Acireductone dioxygenase (ADI1) in Saccharomyces cerevisiae

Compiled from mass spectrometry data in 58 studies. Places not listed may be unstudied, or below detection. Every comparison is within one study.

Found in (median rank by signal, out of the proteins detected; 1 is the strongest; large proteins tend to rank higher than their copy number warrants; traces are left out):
colonies: rank 1100 of 2500 (1 study)
cultured cells: rank 1600 of 3500 (52 studies, middle half 1200 to 2000)

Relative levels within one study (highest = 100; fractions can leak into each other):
fractions of cultured cells: 30 kDa filter retentate 100, 50 kDa filter retentate 20, 100 kDa filter retentate 8
fractions of cultured cells: cytosol 100, 3,000 g pellet 12, 1,000 g pellet 9, 6,000 g pellet 9, down to 24,000 g pellet 5

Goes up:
whi2 deletion vs wild type, in Saccharomyces cerevisiae P1 strain colonies grown 4 days on GMA medium: 1.6× (n=3)
psr1 psr2 double deletion vs wild type, in Saccharomyces cerevisiae P1 strain colonies grown 4 days on GMA medium: 1.7× (n=3)
Zeocin vs untreated, in wild-type cells, in chromatin fraction of alpha-factor G1-arrested Saccharomyces cerevisiae cells: 1.4× (n=3)
42 °C for 60 min vs 25 °C, wild type, in Saccharomyces cerevisiae cells: 2.3× (n=3)
Hsf1 depletion with Msn2/Msn4 deletion vs wild type, at 37 °C for 60 min, in Saccharomyces cerevisiae cells: 4.9× (n=3)
42 °C for 30 min vs 25 °C, control strain, in Saccharomyces cerevisiae anchor-away strain cells: 2.3× (n=3)
42 °C for 30 min vs 25 °C, Hsf1-depleted Msn2/4-deleted cells, in Saccharomyces cerevisiae anchor-away strain cells: 3.4× (n=3)
Hsf1 depletion with Msn2/Msn4 deletion vs control strain, at 37 °C for 30 min, in Saccharomyces cerevisiae anchor-away strain cells: 1.9× (n=3)
desiccated and rehydrated soluble fraction vs total lysate, in clarified lysate of Saccharomyces cerevisiae BY4742 cells from log-phase culture: 1.5× (n=3)
prior heat shock vs no heat shock, 1 h glucose starvation, in haploid Saccharomyces cerevisiae cells grown in SCD medium: 2.2× (n=4)
prior heat shock vs no heat shock, 1 h glucose starvation with antimycin A, in haploid Saccharomyces cerevisiae cells grown in SCD medium: 1.7× (n=4)
37 °C vs 23 °C in wild type, in mitochondria isolated from Saccharomyces cerevisiae YPH499 cells: 1.7× (n=4)

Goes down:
46 °C for 30 min vs 25 °C, in soluble fraction of Saccharomyces cerevisiae cultures: 3.8× (n=3)
rrp6 deletion vs wild type, both naive, in Saccharomyces cerevisiae BY4741 rrp6 deletion cells vs Saccharomyces cerevisiae BY4741 wild-type cells: 1.7× (n=4)
atg13 deletion vs wild type, both under nitrogen starvation, in Saccharomyces cerevisiae W303-derived yeast cells: 1.7× (n=3)
atg13 pho81 double deletion vs wild type, both under nitrogen starvation, in Saccharomyces cerevisiae W303-derived yeast cells: 2× (n=3)